# TGGT1_287170 (Uncharacterized protein), Toxoplasma gondii

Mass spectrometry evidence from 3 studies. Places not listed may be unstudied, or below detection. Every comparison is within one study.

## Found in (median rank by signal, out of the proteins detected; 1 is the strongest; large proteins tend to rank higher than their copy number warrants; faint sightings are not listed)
- tachyzoites; rank 1900 of 4800 (2 studies, 1700 to 2000)
- cultured cells; rank 1800 of 2600 (1 study)

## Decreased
- iron depletion (deferoxamine) vs control, in Toxoplasma gondii GT1 tachyzoites purified from infected human foreskin fibroblast cultures: 2.1-fold (n=3)